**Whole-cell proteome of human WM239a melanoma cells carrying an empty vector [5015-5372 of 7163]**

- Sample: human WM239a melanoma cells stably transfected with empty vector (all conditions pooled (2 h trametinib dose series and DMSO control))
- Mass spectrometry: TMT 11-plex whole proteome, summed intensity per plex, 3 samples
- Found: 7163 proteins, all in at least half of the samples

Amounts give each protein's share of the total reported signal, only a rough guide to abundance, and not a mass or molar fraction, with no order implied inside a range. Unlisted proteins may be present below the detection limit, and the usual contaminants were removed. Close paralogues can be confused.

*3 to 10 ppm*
{"symbol": "ABHD6", "name": "Monoacylglycerol lipase ABHD6"}
{"symbol": "ACTR10", "name": "Actin-related protein 10"}
{"symbol": "ACTR1B", "name": "Beta-centractin"}
{"symbol": "ADGRA3", "name": "Adhesion G protein-coupled receptor A3"}
{"symbol": "ADIPOR1", "name": "Adiponectin receptor protein 1"}
{"symbol": "AHCYL2", "name": "Adenosylhomocysteinase 3"}
{"symbol": "AKAP11", "name": "A-kinase anchor protein 11"}
{"symbol": "ALKBH6", "name": "Probable RNA/DNA demethylase ALKBH6"}
{"symbol": "ALMS1", "name": "Centrosome-associated protein ALMS1"}
{"symbol": "ANAPC10", "name": "Anaphase-promoting complex subunit 10"}
{"symbol": "ANAPC5", "name": "Anaphase-promoting complex subunit 5"}
{"symbol": "ANKMY2", "name": "Ankyrin repeat and MYND domain-containing protein 2"}
{"symbol": "AP4E1", "name": "AP-4 complex subunit epsilon-1"}
{"symbol": "APTX", "name": "Aprataxin"}
{"symbol": "ARAF", "name": "Serine/threonine-protein kinase A-Raf"}
{"symbol": "ARHGAP31", "name": "Rho GTPase-activating protein 31"}
{"symbol": "ARHGEF5", "name": "Rho guanine nucleotide exchange factor 5"}
{"symbol": "ARHGEF6", "name": "Rho guanine nucleotide exchange factor 6"}
{"symbol": "ASPM", "name": "Abnormal spindle-like microcephaly-associated protein"}
{"symbol": "ATAD5", "name": "ATPase family AAA domain-containing protein 5"}
{"symbol": "ATF7IP", "name": "Activating transcription factor 7-interacting protein 1"}
{"symbol": "ATG101", "name": "Autophagy-related protein 101"}
{"symbol": "ATG2B", "name": "Autophagy-related protein 2 homolog B"}
{"symbol": "ATR", "name": "Serine/threonine-protein kinase ATR"}
{"symbol": "AVEN", "name": "Cell death regulator Aven"}
{"symbol": "BACE2", "name": "Beta-secretase 2"}
{"symbol": "BAG4", "name": "BAG family molecular chaperone regulator 4"}
{"symbol": "BAK1", "name": "Bcl-2 homologous antagonist/killer"}
{"symbol": "BBX", "name": "HMG box transcription factor BBX"}
{"symbol": "BCAT2", "name": "Branched-chain-amino-acid aminotransferase, mitochondrial"}
{"symbol": "BCKDK", "name": "Branched-chain alpha-ketoacid dehydrogenase kinase"}
{"symbol": "BIRC2", "name": "Baculoviral IAP repeat-containing protein 2"}
{"symbol": "BLOC1S3", "name": "Biogenesis of lysosome-related organelles complex 1 subunit 3"}
{"symbol": "BMPR2", "name": "Bone morphogenetic protein receptor type-2"}
{"symbol": "BSDC1", "name": "BSD domain-containing protein 1"}
{"symbol": "C1D", "name": "Nuclear nucleic acid-binding protein C1D"}
{"symbol": "C1orf122", "name": "Uncharacterized protein C1orf122"}
{"symbol": "C1orf52", "name": "UPF0690 protein C1orf52"}
{"symbol": "C2CD5", "name": "C2 domain-containing protein 5"}
{"symbol": "C5orf24", "name": "UPF0461 protein C5orf24"}
{"symbol": "CACTIN", "name": "Splicing factor Cactin"}
{"symbol": "CBLL1", "name": "E3 ubiquitin-protein ligase Hakai"}
{"symbol": "CCNDBP1", "name": "Cyclin-D1-binding protein 1"}
{"symbol": "CCNT1", "name": "Cyclin-T1"}
{"symbol": "CD46", "name": "Membrane cofactor protein"}
{"symbol": "CDC123", "name": "Translation initiation factor eIF2 assembly protein"}
{"symbol": "CDC26", "name": "Anaphase-promoting complex subunit CDC26"}
{"symbol": "CDC37L1", "name": "Hsp90 co-chaperone Cdc37-like 1"}
{"symbol": "CDCA8", "name": "Borealin"}
{"symbol": "CDH19", "name": "Cadherin-19"}
{"symbol": "CDK13", "name": "Cyclin-dependent kinase 13"}
{"symbol": "CEP192", "name": "Centrosomal protein of 192 kDa"}
{"symbol": "CEP43", "name": "Centrosomal protein 43"}
{"symbol": "CEP55", "name": "Centrosomal protein of 55 kDa"}
{"symbol": "CEP95", "name": "Centrosomal protein of 95 kDa"}
{"symbol": "CEPT1", "name": "Choline/ethanolaminephosphotransferase 1"}
{"symbol": "CHD2", "name": "Chromodomain-helicase-DNA-binding protein 2"}
{"symbol": "CHD9", "name": "Chromodomain-helicase-DNA-binding protein 9"}
{"symbol": "CHEK2", "name": "Serine/threonine-protein kinase Chk2"}
{"symbol": "CHPF2", "name": "Chondroitin sulfate glucuronyltransferase"}
{"symbol": "CIAO2A", "name": "Cytosolic iron-sulfur assembly component 2A"}
{"symbol": "CIAO3", "name": "Cytosolic iron-sulfur assembly component 3"}
{"symbol": "CLASRP", "name": "CLK4-associating serine/arginine rich protein"}
{"symbol": "CLEC2B", "name": "C-type lectin domain family 2 member B"}
{"symbol": "CLIC2", "name": "Chloride intracellular channel protein 2"}
{"symbol": "CLSTN1", "name": "Calsyntenin-1"}
{"symbol": "CNTNAP3/CNTNAP3B", "name": "Contactin-associated protein-like 3"}
{"symbol": "CNTRL", "name": "Centriolin"}
{"symbol": "COMMD5", "name": "COMM domain-containing protein 5"}
{"symbol": "COMMD7", "name": "COMM domain-containing protein 7"}
{"symbol": "COQ5", "name": "2-methoxy-6-polyprenyl-1,4-benzoquinol methylase, mitochondrial"}
{"symbol": "CORO1A", "name": "Coronin-1A"}
{"symbol": "CPEB4", "name": "Cytoplasmic polyadenylation element-binding protein 4"}
{"symbol": "CPNE2", "name": "Copine-2"}
{"symbol": "CRADD", "name": "Death domain-containing protein CRADD"}
{"symbol": "CSNK1G1", "name": "Casein kinase I isoform gamma-1"}
{"symbol": "CTU2", "name": "Cytoplasmic tRNA 2-thiolation protein 2"}
{"symbol": "CYBC1", "name": "Cytochrome b-245 chaperone 1"}
{"symbol": "DAB2IP", "name": "Disabled homolog 2-interacting protein"}
{"symbol": "DCT", "name": "L-dopachrome tautomerase"}
{"symbol": "DCTN5", "name": "Dynactin subunit 5"}
{"symbol": "DDHD2", "name": "Triacylglycerol hydrolase DDHD2"}
{"symbol": "DENND4C", "name": "DENN domain-containing protein 4C"}
{"symbol": "DGCR8", "name": "Microprocessor complex subunit DGCR8"}
{"symbol": "DHRS1", "name": "Dehydrogenase/reductase SDR family member 1"}
{"symbol": "DHRS7B", "name": "Dehydrogenase/reductase SDR family member 7B"}
{"symbol": "DNAJC1", "name": "DnaJ homolog subfamily C member 1"}
{"symbol": "DNAJC16", "name": "DnaJ homolog subfamily C member 16"}
{"symbol": "DNAJC21", "name": "DnaJ homolog subfamily C member 21"}
{"symbol": "DUS2", "name": "tRNA-dihydrouridine(20) synthase [NAD(P)+]-like"}
{"symbol": "DYM", "name": "Dymeclin"}
{"symbol": "EAPP", "name": "E2F-associated phosphoprotein"}
{"symbol": "EBP", "name": "3-beta-hydroxysteroid-Delta(8),Delta(7)-isomerase"}
{"symbol": "EIF4ENIF1", "name": "Eukaryotic translation initiation factor 4E transporter"}
{"symbol": "EMC6", "name": "ER membrane protein complex subunit 6"}
{"symbol": "EPC2", "name": "Enhancer of polycomb homolog 2"}
{"symbol": "ERO1B", "name": "ERO1-like protein beta"}
{"symbol": "ETFDH", "name": "Electron transfer flavoprotein-ubiquinone oxidoreductase, mitochondrial"}
{"symbol": "ETS1", "name": "Protein C-ets-1"}
{"symbol": "EXOG", "name": "Nuclease EXOG, mitochondrial"}
{"symbol": "FAM8A1", "name": "Protein FAM8A1"}
{"symbol": "FBXO3", "name": "F-box only protein 3"}
{"symbol": "FBXO38", "name": "F-box only protein 38"}
{"symbol": "FMC1", "name": "Protein FMC1 homolog"}
{"symbol": "FMNL3", "name": "Formin-like protein 3"}
{"symbol": "FNBP1", "name": "Formin-binding protein 1"}
{"symbol": "FOCAD", "name": "Focadhesin"}
{"symbol": "GAB2", "name": "GRB2-associated-binding protein 2"}
{"symbol": "GCAT", "name": "2-amino-3-ketobutyrate coenzyme A ligase, mitochondrial"}
{"symbol": "GLIPR2", "name": "Golgi-associated plant pathogenesis-related protein 1"}
{"symbol": "GNG10", "name": "Guanine nucleotide-binding protein G(I)/G(S)/G(O) subunit gamma-10"}
{"symbol": "GPC4", "name": "Glypican-4"}
{"symbol": "GUF1", "name": "Translation factor GUF1, mitochondrial"}
{"symbol": "HELLS", "name": "Lymphoid-specific helicase"}
{"symbol": "HEMK2", "name": "Methyltransferase HEMK2"}
{"symbol": "HIRA", "name": "Protein HIRA"}
{"symbol": "HLA-B", "name": "HLA class I histocompatibility antigen, B alpha chain"}
{"symbol": "HLTF", "name": "Helicase-like transcription factor"}
{"symbol": "HMCES", "name": "Abasic site processing protein HMCES"}
{"symbol": "IBTK", "name": "Inhibitor of Bruton tyrosine kinase"}
{"symbol": "IFIH1", "name": "Interferon-induced helicase C domain-containing protein 1"}
{"symbol": "IFT81", "name": "Intraflagellar transport protein 81 homolog"}
{"symbol": "ING1", "name": "Inhibitor of growth protein 1"}
{"symbol": "INTS14", "name": "Integrator complex subunit 14"}
{"symbol": "INTS5", "name": "Integrator complex subunit 5"}
{"symbol": "IQSEC1", "name": "IQ motif and SEC7 domain-containing protein 1"}
{"symbol": "IRAK1", "name": "Interleukin-1 receptor-associated kinase 1"}
{"symbol": "IRAK4", "name": "Interleukin-1 receptor-associated kinase 4"}
{"symbol": "ITGA2", "name": "Integrin alpha-2"}
{"symbol": "ITGA5", "name": "Integrin alpha-5"}
{"symbol": "KATNB1", "name": "Katanin p80 WD40 repeat-containing subunit B1"}
{"symbol": "KCT2", "name": "Keratinocyte-associated transmembrane protein 2"}
{"symbol": "KDM5A", "name": "Lysine-specific demethylase 5A"}
{"symbol": "KDM5C", "name": "Lysine-specific demethylase 5C"}
{"symbol": "KHDC4", "name": "KH homology domain-containing protein 4"}
{"symbol": "KHNYN", "name": "Protein KHNYN"}
{"symbol": "KIF22", "name": "Kinesin-like protein KIF22"}
{"symbol": "KMT2A", "name": "Histone-lysine N-methyltransferase 2A"}
{"symbol": "KMT2C", "name": "Histone-lysine N-methyltransferase 2C"}
{"symbol": "KNL1", "name": "Outer kinetochore KNL1 complex subunit KNL1"}
{"symbol": "KTI12", "name": "Protein KTI12 homolog"}
{"symbol": "L1RE1", "name": "LINE-1 retrotransposable element ORF1 protein"}
{"symbol": "LENG1", "name": "Leukocyte receptor cluster member 1"}
{"symbol": "LENG9", "name": "Leukocyte receptor cluster member 9"}
{"symbol": "LHFPL2", "name": "LHFPL tetraspan subfamily member 2 protein"}
{"symbol": "LLGL1", "name": "Lethal(2) giant larvae protein homolog 1"}
{"symbol": "LMBRD1", "name": "Lysosomal cobalamin transport escort protein LMBD1"}
{"symbol": "LONP2", "name": "Lon protease homolog 2, peroxisomal"}
{"symbol": "LPGAT1", "name": "Acyl-CoA:lysophosphatidylglycerol acyltransferase 1"}
{"symbol": "LRRC41", "name": "Leucine-rich repeat-containing protein 41"}
{"symbol": "MAN2B2", "name": "Epididymis-specific alpha-mannosidase"}
{"symbol": "MAOA", "name": "Amine oxidase [flavin-containing] A"}
{"symbol": "MAP3K4", "name": "Mitogen-activated protein kinase kinase kinase 4"}
{"symbol": "MAP7", "name": "Ensconsin"}
{"symbol": "MAP7D3", "name": "MAP7 domain-containing protein 3"}
{"symbol": "MARK3", "name": "MAP/microtubule affinity-regulating kinase 3"}
{"symbol": "MBP", "name": "Myelin basic protein"}
{"symbol": "MEA1", "name": "Male-enhanced antigen 1"}
{"symbol": "MED18", "name": "Mediator of RNA polymerase II transcription subunit 18"}
{"symbol": "MED29", "name": "Mediator of RNA polymerase II transcription subunit 29"}
{"symbol": "METTL8", "name": "tRNA N(3)-cytidine methyltransferase METTL8, mitochondrial"}
{"symbol": "MFSD12", "name": "Major facilitator superfamily domain-containing protein 12"}
{"symbol": "MIB1", "name": "E3 ubiquitin-protein ligase MIB1"}
{"symbol": "MICU2", "name": "Calcium uptake protein 2, mitochondrial"}
{"symbol": "MIS12", "name": "Protein MIS12 homolog"}
{"symbol": "MKNK1", "name": "MAP kinase-interacting serine/threonine-protein kinase 1"}
{"symbol": "MLF2", "name": "Myeloid leukemia factor 2"}
{"symbol": "MLST8", "name": "Target of rapamycin complex subunit LST8"}
{"symbol": "MMP16", "name": "Matrix metalloproteinase-16"}
{"symbol": "MOCS3", "name": "Adenylyltransferase and sulfurtransferase MOCS3"}
{"symbol": "MORC2", "name": "ATPase MORC2"}
{"symbol": "MPHOSPH9", "name": "M-phase phosphoprotein 9"}
{"symbol": "MPV17", "name": "Mitochondrial inner membrane protein Mpv17"}
{"symbol": "MPZL1", "name": "Myelin protein zero-like protein 1"}
{"symbol": "MRPL52", "name": "Large ribosomal subunit protein mL52"}
{"symbol": "MRPS14", "name": "Small ribosomal subunit protein uS14m"}
{"symbol": "MRPS21", "name": "Small ribosomal subunit protein bS21m"}
{"symbol": "MTA3", "name": "Metastasis-associated protein MTA3"}
{"symbol": "MTG1", "name": "Mitochondrial ribosome-associated GTPase 1"}
{"symbol": "MTMR12", "name": "Myotubularin-related protein 12"}
{"symbol": "MTO1", "name": "5-taurinomethyluridine-[tRNA] synthase subunit MTO1, mitochondrial"}
{"symbol": "MTUS1", "name": "Microtubule-associated tumor suppressor 1"}
{"symbol": "NAT14", "name": "Probable N-acetyltransferase 14"}
{"symbol": "NBDY", "name": "Negative regulator of P-body association"}
{"symbol": "NBEAL1", "name": "Neurobeachin-like protein 1"}
{"symbol": "NCOA2", "name": "Nuclear receptor coactivator 2"}
{"symbol": "NCOA7", "name": "Nuclear receptor coactivator 7"}
{"symbol": "NECTIN2", "name": "Nectin-2"}
{"symbol": "NEFL", "name": "Neurofilament light polypeptide"}
{"symbol": "NEK6", "name": "Serine/threonine-protein kinase Nek6"}
{"symbol": "NFAT5", "name": "Nuclear factor of activated T-cells 5"}
{"symbol": "NHEJ1", "name": "Non-homologous end-joining factor 1"}
{"symbol": "NOL4L", "name": "Nucleolar protein 4-like"}
{"symbol": "NRBF2", "name": "Nuclear receptor-binding factor 2"}
{"symbol": "NRGN", "name": "Neurogranin"}
{"symbol": "NUMBL", "name": "Numb-like protein"}
{"symbol": "OMA1", "name": "Metalloendopeptidase OMA1, mitochondrial"}
{"symbol": "OSBPL11", "name": "Oxysterol-binding protein-related protein 11"}
{"symbol": "OXNAD1", "name": "Oxidoreductase NAD-binding domain-containing protein 1"}
{"symbol": "OXSM", "name": "3-oxoacyl-[acyl-carrier-protein] synthase, mitochondrial"}
{"symbol": "PAG1", "name": "Phosphoprotein associated with glycosphingolipid-enriched microdomains 1"}
{"symbol": "PALLD", "name": "Palladin"}
{"symbol": "PAN3", "name": "PAN2-PAN3 deadenylation complex subunit PAN3"}
{"symbol": "PANX1", "name": "Pannexin-1"}
{"symbol": "PARL", "name": "Presenilin-associated rhomboid-like protein, mitochondrial"}
{"symbol": "PBX2", "name": "Pre-B-cell leukemia transcription factor 2"}
{"symbol": "PDCD2L", "name": "Programmed cell death protein 2-like"}
{"symbol": "PDE6D", "name": "Retinal rod rhodopsin-sensitive cGMP 3',5'-cyclic phosphodiesterase subunit delta"}
{"symbol": "PDK1", "name": "[Pyruvate dehydrogenase (acetyl-transferring)] kinase isozyme 1, mitochondrial"}
{"symbol": "PDLIM2", "name": "PDZ and LIM domain protein 2"}
{"symbol": "PDRG1", "name": "p53 and DNA damage-regulated protein 1"}
{"symbol": "PEX16", "name": "Peroxisomal membrane protein PEX16"}
{"symbol": "PEX6", "name": "Peroxisomal ATPase PEX6"}
{"symbol": "PHF19", "name": "PHD finger protein 19"}
{"symbol": "PHLPP1", "name": "PH domain leucine-rich repeat-containing protein phosphatase 1"}
{"symbol": "PHRF1", "name": "PHD and RING finger domain-containing protein 1"}
{"symbol": "PIBF1", "name": "Progesterone-induced-blocking factor 1"}
{"symbol": "PIK3CA", "name": "Phosphatidylinositol 4,5-bisphosphate 3-kinase catalytic subunit alpha isoform"}
{"symbol": "PKP4", "name": "Plakophilin-4"}
{"symbol": "PLEKHA2", "name": "Pleckstrin homology domain-containing family A member 2"}
{"symbol": "PLEKHB2", "name": "Pleckstrin homology domain-containing family B member 2"}
{"symbol": "PLEKHF1", "name": "Pleckstrin homology domain-containing family F member 1"}
{"symbol": "PNISR", "name": "Arginine/serine-rich protein PNISR"}
{"symbol": "POLB", "name": "DNA polymerase beta"}
{"symbol": "POLE", "name": "DNA polymerase epsilon catalytic subunit A"}
{"symbol": "POLR2I", "name": "DNA-directed RNA polymerase II subunit RPB9"}
{"symbol": "POLR2M", "name": "DNA-directed RNA polymerase II subunit GRINL1A"}
{"symbol": "POLRMT", "name": "DNA-directed RNA polymerase, mitochondrial"}
{"symbol": "PPOX", "name": "Protoporphyrinogen oxidase"}
{"symbol": "PPP1R11", "name": "E3 ubiquitin-protein ligase PPP1R11"}
{"symbol": "PPP2R5A", "name": "Serine/threonine-protein phosphatase 2A 56 kDa regulatory subunit alpha isoform"}
{"symbol": "PPP6R2", "name": "Serine/threonine-protein phosphatase 6 regulatory subunit 2"}
{"symbol": "PRKAB1", "name": "5'-AMP-activated protein kinase subunit beta-1"}
{"symbol": "PRKAR2B", "name": "cAMP-dependent protein kinase type II-beta regulatory subunit"}
{"symbol": "PRR11", "name": "Proline-rich protein 11"}
{"symbol": "PRR14", "name": "Proline-rich protein 14"}
{"symbol": "PSEN2", "name": "Presenilin-2"}
{"symbol": "PSMB9", "name": "Proteasome subunit beta type-9"}
{"symbol": "PSMG4", "name": "Proteasome assembly chaperone 4"}
{"symbol": "PTRH1", "name": "Peptidyl-tRNA hydrolase"}
{"symbol": "RABGAP1L", "name": "Rab GTPase-activating protein 1-like"}
{"symbol": "RAD17", "name": "Cell cycle checkpoint protein RAD17"}
{"symbol": "RAF1", "name": "RAF proto-oncogene serine/threonine-protein kinase"}
{"symbol": "RBMX2", "name": "RNA-binding motif protein, X-linked 2"}
{"symbol": "RCN3", "name": "Reticulocalbin-3"}
{"symbol": "RCOR3", "name": "REST corepressor 3"}
{"symbol": "RFTN1", "name": "Raftlin"}
{"symbol": "RFTN2", "name": "Raftlin-2"}
{"symbol": "RHOQ", "name": "Rho-related GTP-binding protein RhoQ"}
{"symbol": "RIPK2", "name": "Receptor-interacting serine/threonine-protein kinase 2"}
{"symbol": "RNF168", "name": "E3 ubiquitin-protein ligase RNF168"}
{"symbol": "RP9", "name": "Retinitis pigmentosa 9 protein"}
{"symbol": "RPUSD4", "name": "Pseudouridylate synthase RPUSD4, mitochondrial"}
{"symbol": "RWDD4", "name": "RWD domain-containing protein 4"}
{"symbol": "S100A16", "name": "Protein S100-A16"}
{"symbol": "SC5D", "name": "Lathosterol oxidase"}
{"symbol": "SCAF11", "name": "Protein SCAF11"}
{"symbol": "SCRN2", "name": "Secernin-2"}
{"symbol": "SDHAF4", "name": "Succinate dehydrogenase assembly factor 4, mitochondrial"}
{"symbol": "SEC22A", "name": "Vesicle-trafficking protein SEC22a"}
{"symbol": "SELENOS", "name": "Selenoprotein S"}
{"symbol": "SESN3", "name": "Sestrin-3"}
{"symbol": "SETD1A", "name": "Histone-lysine N-methyltransferase SETD1A"}
{"symbol": "SETD2", "name": "Histone-lysine N-methyltransferase SETD2"}
{"symbol": "SGCE", "name": "Epsilon-sarcoglycan"}
{"symbol": "SGK3", "name": "Serine/threonine-protein kinase Sgk3"}
{"symbol": "SGSM3", "name": "Small G protein signaling modulator 3"}
{"symbol": "SHPK", "name": "Sedoheptulokinase"}
{"symbol": "SIAE", "name": "Sialate O-acetylesterase"}
{"symbol": "SIPA1L1", "name": "Signal-induced proliferation-associated 1-like protein 1"}
{"symbol": "SIRT1", "name": "NAD-dependent protein deacetylase sirtuin-1"}
{"symbol": "SLC17A5", "name": "Sialin"}
{"symbol": "SLC25A19", "name": "Mitochondrial thiamine pyrophosphate carrier"}
{"symbol": "SLC26A6", "name": "Solute carrier family 26 member 6"}
{"symbol": "SLC27A1", "name": "Long-chain fatty acid transport protein 1"}
{"symbol": "SLC29A1", "name": "Equilibrative nucleoside transporter 1"}
{"symbol": "SLC30A5", "name": "Proton-coupled zinc antiporter SLC30A5"}
{"symbol": "SLC30A6", "name": "Zinc transporter 6"}
{"symbol": "SLC35E1", "name": "Solute carrier family 35 member E1"}
{"symbol": "SLC43A3", "name": "Equilibrative nucleobase transporter 1"}
{"symbol": "SLC7A8", "name": "Large neutral amino acids transporter small subunit 2"}
{"symbol": "SMAD3", "name": "Mothers against decapentaplegic homolog 3"}
{"symbol": "SMYD2", "name": "N-lysine methyltransferase SMYD2"}
{"symbol": "SNUPN", "name": "Snurportin-1"}
{"symbol": "SNX14", "name": "Sorting nexin-14"}
{"symbol": "SRCAP", "name": "Helicase SRCAP"}
{"symbol": "STAMBPL1", "name": "AMSH-like protease"}
{"symbol": "STBD1", "name": "Starch-binding domain-containing protein 1"}
{"symbol": "STYX", "name": "Serine/threonine/tyrosine-interacting protein"}
{"symbol": "SYF2", "name": "Pre-mRNA-splicing factor SYF2"}
{"symbol": "TADA1", "name": "Transcriptional adapter 1"}
{"symbol": "TAF6", "name": "Transcription initiation factor TFIID subunit 6"}
{"symbol": "TANC2", "name": "Protein TANC2"}
{"symbol": "TBC1D14", "name": "TBC1 domain family member 14"}
{"symbol": "TBC1D16", "name": "TBC1 domain family member 16"}
{"symbol": "TBC1D22A", "name": "TBC1 domain family member 22A"}
{"symbol": "TBC1D7", "name": "TBC1 domain family member 7"}
{"symbol": "TCF12", "name": "Transcription factor 12"}
{"symbol": "TDP1", "name": "Tyrosyl-DNA phosphodiesterase 1"}
{"symbol": "TDRD3", "name": "Tudor domain-containing protein 3"}
{"symbol": "TEP1", "name": "Telomerase protein component 1"}
{"symbol": "TGFB1I1", "name": "Transforming growth factor beta-1-induced transcript 1 protein"}
{"symbol": "TGFBR1", "name": "TGF-beta receptor type-1"}
{"symbol": "TGFBR3", "name": "Transforming growth factor beta receptor type 3"}
{"symbol": "THBS1", "name": "Thrombospondin-1"}
{"symbol": "THNSL1", "name": "Threonine synthase-like 1"}
{"symbol": "THTPA", "name": "Thiamine-triphosphatase"}
{"symbol": "TIMM22", "name": "Mitochondrial import inner membrane translocase subunit Tim22"}
{"symbol": "TLE5", "name": "TLE family member 5"}
{"symbol": "TMEM115", "name": "Transmembrane protein 115"}
{"symbol": "TMEM208", "name": "Transmembrane protein 208"}
{"symbol": "TMEM41B", "name": "Transmembrane protein 41B"}
{"symbol": "TMEM63B", "name": "Mechanosensitive cation channel TMEM63B"}
{"symbol": "TNIP1", "name": "TNFAIP3-interacting protein 1"}
{"symbol": "TOR3A", "name": "Torsin-3A"}
{"symbol": "TP53I3", "name": "Quinone oxidoreductase PIG3"}
{"symbol": "TPBG", "name": "Trophoblast glycoprotein"}
{"symbol": "TRAFD1", "name": "TRAF-type zinc finger domain-containing protein 1"}
{"symbol": "TRIM3", "name": "Tripartite motif-containing protein 3"}
{"symbol": "TRIM58", "name": "E3 ubiquitin-protein ligase TRIM58"}
{"symbol": "TRIM65", "name": "E3 ubiquitin-protein ligase TRIM65"}
{"symbol": "TRIO", "name": "Triple functional domain protein"}
{"symbol": "TRPM4", "name": "Transient receptor potential cation channel subfamily M member 4"}
{"symbol": "TRPT1", "name": "tRNA 2'-phosphotransferase 1"}
{"symbol": "TSC1", "name": "Hamartin"}
{"symbol": "TSC22D1", "name": "TSC22 domain family protein 1"}
{"symbol": "TSR3", "name": "18S rRNA aminocarboxypropyltransferase"}
{"symbol": "TTL", "name": "Tubulin--tyrosine ligase"}
{"symbol": "TUT4", "name": "Terminal uridylyltransferase 4"}
{"symbol": "TUT7", "name": "Terminal uridylyltransferase 7"}
{"symbol": "TYW3", "name": "tRNA wybutosine-synthesizing protein 3 homolog"}
{"symbol": "UBB/UBC", "name": "Polyubiquitin-B"}
{"symbol": "ULK3", "name": "Serine/threonine-protein kinase ULK3"}
{"symbol": "UQCC1", "name": "Ubiquinol-cytochrome c reductase complex assembly factor 1"}
{"symbol": "USF2", "name": "Upstream stimulatory factor 2"}
{"symbol": "USP3", "name": "Ubiquitin carboxyl-terminal hydrolase 3"}
{"symbol": "VPS37A", "name": "Vacuolar protein sorting-associated protein 37A"}
{"symbol": "WDFY3", "name": "WD repeat and FYVE domain-containing protein 3"}
{"symbol": "WDR35", "name": "WD repeat-containing protein 35"}
{"symbol": "WDR45", "name": "WD repeat domain phosphoinositide-interacting protein 4"}
{"symbol": "WDR6", "name": "tRNA (34-2'-O)-methyltransferase regulator WDR6"}
{"symbol": "WDSUB1", "name": "WD repeat, SAM and U-box domain-containing protein 1"}
{"symbol": "WWP2", "name": "NEDD4-like E3 ubiquitin-protein ligase WWP2"}
{"symbol": "XPNPEP3", "name": "Xaa-Pro aminopeptidase 3"}
{"symbol": "YES1", "name": "Tyrosine-protein kinase Yes"}
{"symbol": "YOD1", "name": "Ubiquitin thioesterase OTU1"}
{"symbol": "YPEL5", "name": "Protein yippee-like 5"}
{"symbol": "ZCCHC24", "name": "Zinc finger CCHC domain-containing protein 24"}
{"symbol": "ZCCHC8", "name": "Zinc finger CCHC domain-containing protein 8"}
{"symbol": "ZFAND5", "name": "AN1-type zinc finger protein 5"}
{"symbol": "ZNF346", "name": "Zinc finger protein 346"}
{"symbol": "ZNF451", "name": "E3 SUMO-protein ligase ZNF451"}
{"symbol": "ZNF512B", "name": "Zinc finger protein 512B"}
{"symbol": "ZNF516", "name": "Zinc finger protein 516"}
{"symbol": "ZNF532", "name": "Zinc finger protein 532"}
{"symbol": "ZNF644", "name": "Zinc finger protein 644"}
{"symbol": "ZNF813/ZNF761", "name": "Zinc finger protein 813"}
{"symbol": "ZNF830", "name": "Zinc finger protein 830"}